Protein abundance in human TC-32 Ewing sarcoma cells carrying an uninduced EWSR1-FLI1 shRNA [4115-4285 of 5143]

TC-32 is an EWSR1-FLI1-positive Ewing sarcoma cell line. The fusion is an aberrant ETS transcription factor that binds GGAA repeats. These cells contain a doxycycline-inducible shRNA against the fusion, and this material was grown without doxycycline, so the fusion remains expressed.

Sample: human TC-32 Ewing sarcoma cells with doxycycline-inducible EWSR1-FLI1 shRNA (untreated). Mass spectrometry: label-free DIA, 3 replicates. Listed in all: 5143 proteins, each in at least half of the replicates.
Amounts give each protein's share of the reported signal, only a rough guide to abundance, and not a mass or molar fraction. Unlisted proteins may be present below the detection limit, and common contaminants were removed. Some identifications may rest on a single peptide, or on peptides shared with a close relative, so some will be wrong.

| Rank | Gene | Accession | Description | Share (ppm) |
| --- | --- | --- | --- | --- |
| 4115 | CENPK | Q9BS16 | Centromere protein K | 7.8 |
| 4116 | DLGAP4 | Q9Y2H0 | Disks large-associated protein 4 | 7.8 |
| 4117 | SUPT4H1 | P63272 | Transcription elongation factor SPT4 | 7.8 |
| 4118 | MPEG1 | Q2M385 | Macrophage-expressed gene 1 protein | 7.8 |
| 4119 | CEP55 | Q53EZ4 | Centrosomal protein of 55 kDa | 7.7 |
| 4120 | NDUFB1 | O75438 | NADH dehydrogenase [ubiquinone] 1 beta subcomplex subunit 1 | 7.7 |
| 4121 | KPTN | Q9Y664 | KICSTOR complex protein kaptin | 7.7 |
| 4122 | LDAH | Q9H6V9 | Lipid droplet-associated hydrolase | 7.7 |
| 4123 | POGK | Q9P215 | Pogo transposable element with KRAB domain | 7.7 |
| 4124 | PITPNM1 | O00562 | Membrane-associated phosphatidylinositol transfer protein 1 | 7.7 |
| 4125 | NOL7 | Q9UMY1 | U3 small nucleolar RNA-associated protein NOL7 | 7.7 |
| 4126 | GPAT3 | Q53EU6 | Glycerol-3-phosphate acyltransferase 3 | 7.7 |
| 4127 | SCAF11 | Q99590 | Protein SCAF11 | 7.7 |
| 4128 | MYL6B | P14649 | Myosin light chain 6B | 7.6 |
| 4129 | IMP3 | Q9NV31 | U3 small nucleolar ribonucleoprotein protein IMP3 | 7.6 |
| 4130 | SH3KBP1 | Q96B97 | SH3 domain-containing kinase-binding protein 1 | 7.6 |
| 4131 | POSTN | Q15063 | Periostin | 7.6 |
| 4132 | GPN1 | Q9HCN4 | GPN-loop GTPase 1 | 7.6 |
| 4133 | TIMM22 | Q9Y584 | Mitochondrial import inner membrane translocase subunit Tim22 | 7.6 |
| 4134 | RAB44 | Q7Z6P3 | Ras-related protein Rab-44 | 7.6 |
| 4135 | SMYD3 | Q9H7B4 | Histone-lysine N-methyltransferase SMYD3 | 7.6 |
| 4136 | ACSF3 | Q4G176 | Malonate--CoA ligase ACSF3, mitochondrial | 7.6 |
| 4137 | COMMD1 | Q8N668 | COMM domain-containing protein 1 | 7.6 |
| 4138 | MGA | Q8IWI9 | MAX gene-associated protein | 7.6 |
| 4139 | CWC22 | Q9HCG8 | Pre-mRNA-splicing factor CWC22 homolog | 7.6 |
| 4140 | COQ9 | O75208 | Ubiquinone biosynthesis protein COQ9, mitochondrial | 7.6 |
| 4141 | P3H2 | Q8IVL5 | Prolyl 3-hydroxylase 2 | 7.6 |
| 4142 | OSBPL11 | Q9BXB4 | Oxysterol-binding protein-related protein 11 | 7.5 |
| 4143 | WDR7 | Q9Y4E6 | WD repeat-containing protein 7 | 7.5 |
| 4144 | UPF3B | Q9BZI7 | Regulator of nonsense transcripts 3B | 7.5 |
| 4145 | QSOX2 | Q6ZRP7 | Sulfhydryl oxidase 2 | 7.5 |
| 4146 | AKAP13 | Q12802 | A-kinase anchor protein 13 | 7.5 |
| 4147 | EMC8 | O43402 | ER membrane protein complex subunit 8 | 7.5 |
| 4148 | RMND5A | Q9H871 | E3 ubiquitin-protein transferase RMND5A | 7.5 |
| 4149 | PAAF1 | Q9BRP4 | Proteasomal ATPase-associated factor 1 | 7.4 |
| 4150 | MVB12A | Q96EY5 | Multivesicular body subunit 12A | 7.4 |
| 4151 | TMEM214 | Q6NUQ4 | Transmembrane protein 214 | 7.4 |
| 4152 | SPC24 | Q8NBT2 | Kinetochore protein Spc24 | 7.4 |
| 4153 | VPS33A | Q96AX1 | Vacuolar protein sorting-associated protein 33A | 7.4 |
| 4154 | CD151 | P48509 | CD151 antigen | 7.4 |
| 4155 | SNAP23 | O00161 | Synaptosomal-associated protein 23 | 7.4 |
| 4156 | SLC12A4 | Q9UP95 | Solute carrier family 12 member 4 | 7.4 |
| 4157 | ABCC9 | O60706 | ATP-binding cassette sub-family C member 9 | 7.4 |
| 4158 | CHCHD2 | Q9Y6H1 | Coiled-coil-helix-coiled-coil-helix domain-containing protein 2 | 7.4 |
| 4159 | FAS | P25445 | Tumor necrosis factor receptor superfamily member 6 | 7.4 |
| 4160 | PDYN | P01213 | Proenkephalin-B | 7.3 |
| 4161 | GPC4 | O75487 | Glypican-4 | 7.3 |
| 4162 | VKORC1L1 | Q8N0U8 | Vitamin K epoxide reductase complex subunit 1-like protein 1 | 7.3 |
| 4163 | TMEM128 | Q5BJH2 | Transmembrane protein 128 | 7.3 |
| 4164 | NFATC2IP | Q8NCF5 | NFATC2-interacting protein | 7.3 |
| 4165 | MED24 | O75448 | Mediator of RNA polymerase II transcription subunit 24 | 7.3 |
| 4166 | TTK | P33981 | Dual specificity protein kinase TTK | 7.3 |
| 4167 | OPA3 | Q9H6K4 | Optic atrophy 3 protein | 7.3 |
| 4168 | RHOBTB3 | O94955 | Rho-related BTB domain-containing protein 3 | 7.3 |
| 4169 | VPS50 | Q96JG6 | Syndetin | 7.3 |
| 4170 | GOLPH3L | Q9H4A5 | Golgi phosphoprotein 3-like | 7.3 |
| 4171 | THOC5 | Q13769 | THO complex subunit 5 | 7.3 |
| 4172 | UXT | Q9UBK9 | Protein UXT | 7.3 |
| 4173 | TANGO2 | Q6ICL3 | Transport and Golgi organization protein 2 homolog | 7.3 |
| 4174 | LSM6 | P62312 | U6 snRNA-associated Sm-like protein LSm6 | 7.3 |
| 4175 | TAF5L | O75529 | TAF5-like RNA polymerase II p300/CBP-associated factor-associated factor 65 kDa subunit 5L | 7.3 |
| 4176 | CD320 | Q9NPF0 | CD320 antigen | 7.2 |
| 4177 | MT-ND4 | P03905 | NADH-ubiquinone oxidoreductase chain 4 | 7.2 |
| 4178 | CTCF | P49711 | Transcriptional repressor CTCF | 7.2 |
| 4179 | DNAJC1 | Q96KC8 | DnaJ homolog subfamily C member 1 | 7.2 |
| 4180 | DPH5 | Q9H2P9 | Diphthine methyl ester synthase | 7.2 |
| 4181 | POP4 | O95707 | Ribonuclease P protein subunit p29 | 7.2 |
| 4182 | CLEC3B | P05452 | Tetranectin | 7.2 |
| 4183 | TBC1D24 | Q9ULP9 | TBC1 domain family member 24 | 7.2 |
| 4184 | FAM133B | Q5BKY9 | Protein FAM133B | 7.2 |
| 4185 | KLHDC4 | Q8TBB5 | Kelch domain-containing protein 4 | 7.2 |
| 4186 | RRM2B | Q7LG56 | Ribonucleoside-diphosphate reductase subunit M2 B | 7.2 |
| 4187 | EPHA3 | P29320 | Ephrin type-A receptor 3 | 7.2 |
| 4188 | DDX49 | Q9Y6V7 | Probable ATP-dependent RNA helicase DDX49 | 7.2 |
| 4189 | NHERF1 | O14745 | Na(+)/H(+) exchange regulatory cofactor NHE-RF1 | 7.2 |
| 4190 | LSM1 | O15116 | U6 snRNA-associated Sm-like protein LSm1 | 7.2 |
| 4191 | RAB12 | Q6IQ22 | Ras-related protein Rab-12 | 7.1 |
| 4192 | COG2 | Q14746 | Conserved oligomeric Golgi complex subunit 2 | 7.1 |
| 4193 | SUMO2 | P61956 | Small ubiquitin-related modifier 2 | 7.1 |
| 4194 | SOD2 | P04179 | Superoxide dismutase [Mn], mitochondrial | 7.1 |
| 4195 | RBMX2 | Q9Y388 | RNA-binding motif protein, X-linked 2 | 7.1 |
| 4196 | ROR2 | Q01974 | Tyrosine-protein kinase transmembrane receptor ROR2 | 7.1 |
| 4197 | FBXW11 | Q9UKB1 | F-box/WD repeat-containing protein 11 | 7.1 |
| 4198 | PHACTR4 | Q8IZ21 | Phosphatase and actin regulator 4 | 7.1 |
| 4199 | POLR1F | Q3B726 | DNA-directed RNA polymerase I subunit RPA43 | 7.1 |
| 4200 | DCTD | P32321 | Deoxycytidylate deaminase | 7.1 |
| 4201 | DYNLT1 | P63172 | Dynein light chain Tctex-type 1 | 7.1 |
| 4202 | EML1 | O00423 | Echinoderm microtubule-associated protein-like 1 | 7.1 |
| 4203 | TBC1D22A | Q8WUA7 | TBC1 domain family member 22A | 7 |
| 4204 | SRFBP1 | Q8NEF9 | Serum response factor-binding protein 1 | 7 |
| 4205 | FADD | Q13158 | FAS-associated death domain protein | 7 |
| 4206 | URM1 | Q9BTM9 | Ubiquitin-related modifier 1 | 7 |
| 4207 | TRMT11 | Q7Z4G4 | tRNA (guanine(10)-N(2))-methyltransferase TRMT11 | 7 |
| 4208 | STX18 | Q9P2W9 | Syntaxin-18 | 7 |
| 4209 | FAR1 | Q8WVX9 | Fatty acyl-CoA reductase 1 | 7 |
| 4210 | RAP2C | Q9Y3L5 | Ras-related protein Rap-2c | 7 |
| 4211 | WNT5A | P41221 | Protein Wnt-5a | 7 |
| 4212 | TUBB2B | Q9BVA1 | Tubulin beta-2B chain | 7 |
| 4213 | PSMB9 | P28065 | Proteasome subunit beta type-9 | 6.9 |
| 4214 | ISOC1 | Q96CN7 | Isochorismatase domain-containing protein 1 | 6.9 |
| 4215 | KDELR1 | P24390 | ER lumen protein-retaining receptor 1 | 6.9 |
| 4216 | SIRT5 | Q9NXA8 | NAD-dependent protein deacylase sirtuin-5, mitochondrial | 6.9 |
| 4217 | IRS2 | Q9Y4H2 | Insulin receptor substrate 2 | 6.9 |
| 4218 | RBM20 | Q5T481 | RNA-binding protein 20 | 6.9 |
| 4219 | ERCC2 | P18074 | General transcription and DNA repair factor IIH helicase subunit XPD | 6.9 |
| 4220 | DUSP3 | P51452 | Dual specificity protein phosphatase 3 | 6.9 |
| 4221 | INTS14 | Q96SY0 | Integrator complex subunit 14 | 6.9 |
| 4222 | AK6 | Q9Y3D8 | Adenylate kinase isoenzyme 6 | 6.9 |
| 4223 | CDK13 | Q14004 | Cyclin-dependent kinase 13 | 6.9 |
| 4224 | GPAA1 | O43292 | GPI-anchor transamidase component GPAA1 | 6.8 |
| 4225 | FBXO7 | Q9Y3I1 | F-box only protein 7 | 6.8 |
| 4226 | RIMOC1 | A6NDU8 | RAB7A-interacting MON1-CCZ1 complex subunit 1 | 6.8 |
| 4227 | SLC39A14 | Q15043 | Metal cation symporter ZIP14 | 6.8 |
| 4228 | CUX1 | P39880 | Homeobox protein cut-like 1 | 6.8 |
| 4229 | RPS21 | P63220 | Small ribosomal subunit protein eS21 | 6.8 |
| 4230 | YTHDF1 | Q9BYJ9 | YTH domain-containing family protein 1 | 6.8 |
| 4231 | F9 | P00740 | Coagulation factor IX | 6.8 |
| 4232 | MFAP1 | P55081 | Microfibrillar-associated protein 1 | 6.8 |
| 4233 | WLS | Q5T9L3 | Protein wntless homolog | 6.8 |
| 4234 | NFS1 | Q9Y697 | Cysteine desulfurase | 6.8 |
| 4235 | FGD1 | P98174 | FYVE, RhoGEF and PH domain-containing protein 1 | 6.7 |
| 4236 | KLB | Q86Z14 | Beta-klotho | 6.7 |
| 4237 | ALDH6A1 | Q02252 | Methylmalonate-semialdehyde/malonate-semialdehyde dehydrogenase [acylating], mitochondrial | 6.7 |
| 4238 | FRMPD3 | Q5JV73 | FERM and PDZ domain-containing protein 3 | 6.7 |
| 4239 | WDR4 | P57081 | tRNA (guanine-N(7)-)-methyltransferase non-catalytic subunit WDR4 | 6.7 |
| 4240 | SAP30 | O75446 | Histone deacetylase complex subunit SAP30 | 6.7 |
| 4241 | NT5DC3 | Q86UY8 | 5'-nucleotidase domain-containing protein 3 | 6.7 |
| 4242 | ATPAF1 | Q5TC12 | ATP synthase mitochondrial F1 complex assembly factor 1 | 6.7 |
| 4243 | DCTN6 | O00399 | Dynactin subunit 6 | 6.7 |
| 4244 | TPM2 | P07951 | Tropomyosin beta chain | 6.7 |
| 4245 | NOMO2 | Q5JPE7 | BOS complex subunit NOMO2 | 6.7 |
| 4246 | SURF1 | Q15526 | Surfeit locus protein 1 | 6.7 |
| 4247 | LGALS8 | O00214 | Galectin-8 | 6.7 |
| 4248 | UNG | P13051 | Uracil-DNA glycosylase | 6.6 |
| 4249 | LPCAT3 | Q6P1A2 | Lysophospholipid acyltransferase 5 | 6.6 |
| 4250 | ZFAND5 | O76080 | AN1-type zinc finger protein 5 | 6.6 |
| 4251 | RAF1 | P04049 | RAF proto-oncogene serine/threonine-protein kinase | 6.6 |
| 4252 | UBAC1 | Q9BSL1 | Ubiquitin-associated domain-containing protein 1 | 6.6 |
| 4253 | VAMP2 | P63027 | Vesicle-associated membrane protein 2 | 6.6 |
| 4254 | AVL9 | Q8NBF6 | Late secretory pathway protein AVL9 homolog | 6.6 |
| 4255 | NAAA | Q02083 | N-acylethanolamine-hydrolyzing acid amidase | 6.5 |
| 4256 | SMPD1 | P17405 | Sphingomyelin phosphodiesterase | 6.5 |
| 4257 | MEX3A | A1L020 | RNA-binding protein MEX3A | 6.5 |
| 4258 | ERLEC1 | Q96DZ1 | Endoplasmic reticulum lectin 1 | 6.5 |
| 4259 | SMAD2 | Q15796 | Mothers against decapentaplegic homolog 2 | 6.5 |
| 4260 | SMAP2 | Q8WU79 | Stromal membrane-associated protein 2 | 6.5 |
| 4261 | MAPRE2 | Q15555 | Microtubule-associated protein RP/EB family member 2 | 6.5 |
| 4262 | PPP3CB | P16298 | Serine/threonine-protein phosphatase 2B catalytic subunit beta isoform | 6.5 |
| 4263 | C9orf78 | Q9NZ63 | Splicing factor C9orf78 | 6.5 |
| 4264 | TDRD3 | Q9H7E2 | Tudor domain-containing protein 3 | 6.5 |
| 4265 | BMP1 | P13497 | Bone morphogenetic protein 1 | 6.4 |
| 4266 | TMED1 | Q13445 | Transmembrane emp24 domain-containing protein 1 | 6.4 |
| 4267 | HMGXB3 | Q12766 | HMG domain-containing protein 3 | 6.4 |
| 4268 | MCRS1 | Q96EZ8 | Microspherule protein 1 | 6.4 |
| 4269 | AKT1 | P31749 | RAC-alpha serine/threonine-protein kinase | 6.4 |
| 4270 | GPN3 | Q9UHW5 | GPN-loop GTPase 3 | 6.4 |
| 4271 | PLEKHA7 | Q6IQ23 | Pleckstrin homology domain-containing family A member 7 | 6.4 |
| 4272 | STING1 | Q86WV6 | Stimulator of interferon genes protein | 6.3 |
| 4273 | RNF2 | Q99496 | E3 ubiquitin-protein ligase RING2 | 6.3 |
| 4274 | COMMD10 | Q9Y6G5 | COMM domain-containing protein 10 | 6.3 |
| 4275 | SMC6 | Q96SB8 | Structural maintenance of chromosomes protein 6 | 6.3 |
| 4276 | CWC15 | Q9P013 | Spliceosome-associated protein CWC15 homolog | 6.3 |
| 4277 | SYT1 | P21579 | Synaptotagmin-1 | 6.3 |
| 4278 | KIF1C | O43896 | Kinesin-like protein KIF1C | 6.3 |
| 4279 | CWF19L2 | Q2TBE0 | CWF19-like protein 2 | 6.3 |
| 4280 | PHF2 | O75151 | Lysine-specific demethylase PHF2 | 6.3 |
| 4281 | MRPL51 | Q4U2R6 | Large ribosomal subunit protein mL51 | 6.2 |
| 4282 | ZDHHC20 | Q5W0Z9 | Palmitoyltransferase ZDHHC20 | 6.2 |
| 4283 | SLAIN1 | Q8ND83 | SLAIN motif-containing protein 1 | 6.2 |
| 4284 | TMEM209 | Q96SK2 | Transmembrane protein 209 | 6.2 |
| 4285 | RIDA | P52758 | 2-iminobutanoate/2-iminopropanoate deaminase | 6.2 |